ARF1 – ADP ribosylation factor 1 in Sus scrofa [A0A8W4F8A7]

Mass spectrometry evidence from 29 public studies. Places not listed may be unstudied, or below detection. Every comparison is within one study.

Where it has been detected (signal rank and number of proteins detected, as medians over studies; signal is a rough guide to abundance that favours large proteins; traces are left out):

- pituitary gland — rank 30 of 6400 (1 study)
- pancreatic ductal organoids — rank 120 of 8300 (1 study)
- caudate nucleus — rank 150 of 5100 (1 study)
- pancreas — rank 230 of 6000 (1 study)
- cerebral cortex — rank 200 of 4600 (1 study)
- lung lower lobe — rank 210 of 3200 (1 study)
- granulosa cells — rank 230 of 3700 (2 studies, 170 to 290)
- lung upper lobe — rank 220 of 2900 (1 study)
- jejunum — rank 160 of 1300 (1 study)
- anterior pituitary cells — rank 390 of 6400 (1 study)
- jejunum (Sus scrofa domesticus with Porcine epidemic diarrhea virus) — rank 170 of 1300 (1 study)
- feces (microbial community with Sus scrofa domesticus) — rank 66 of 160 (1 study)
- airway leukocytes — rank 290 of 2400 (1 study)
- peripheral blood mononuclear cells — rank 390 of 2800 (1 study)
- heart — rank 300 of 1400 (1 study)
- small intestine submucosa — rank 330 of 1300 (1 study)
- bladder urothelium — rank 210 of 490 (1 study)
- heart left ventricle — rank 520 of 2400 (2 studies, 510 to 520)
- oocytes — rank 440 of 1700 (1 study)
- heart — rank 590 of 2400 (1 study)
- sperm — rank 560 of 1700 (1 study)
- vocal fold — rank 560 of 1600 (1 study)
- left atrium — rank 1000 of 5200 (1 study)
- liver — rank 630 of 1900 (1 study)
- skeletal muscle — rank 840 of 3000 (1 study)
- right atrium — rank 1100 of 5200 (1 study)
- right ventricle — rank 1100 of 5000 (1 study)
- left ventricle — rank 1300 of 5000 (1 study)
- fermented sausage (Sus scrofa with Lactococcus lactis) — rank 1300 of 1900 (1 study)

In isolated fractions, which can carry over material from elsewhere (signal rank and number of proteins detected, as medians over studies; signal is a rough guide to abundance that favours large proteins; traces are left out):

- gastric parietal cells, tubulovesicles — rank 160 of 2400 (1 study)
- seminal plasma, extracellular vesicles — rank 140 of 1500 (2 studies, 110 to 160)
- liver, microsomes — rank 140 of 1600 (1 study)
- gastric parietal cells, stimulation-associated vesicles — rank 190 of 2400 (1 study)
- milk, extracellular vesicles — rank 77 of 280 (1 study)

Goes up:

- skeletal muscle (tibialis cranialis) of 3.5-month-old pigs; Duchenne muscular dystrophy model (DMD exon 52 deletion) vs wild type: 1.7x (n=3)